plyA – Ostreolysin-like protein in Pleurotus ostreatus

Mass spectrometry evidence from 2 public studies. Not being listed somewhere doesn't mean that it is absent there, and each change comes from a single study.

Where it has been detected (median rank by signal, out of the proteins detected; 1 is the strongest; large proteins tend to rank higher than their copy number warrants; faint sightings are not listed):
- cultured cells | no. 1900 of 3500 (2 studies, 1600 to 2100)

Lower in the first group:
- Pleurotus ostreatus mycelium grown in submerged culture; xylose only vs glucose only as carbon source: 2.7x (n=2)
- Pleurotus ostreatus mycelium grown in submerged culture; 30% glucose/70% xylose vs glucose only as carbon source: 1.7x (n=2)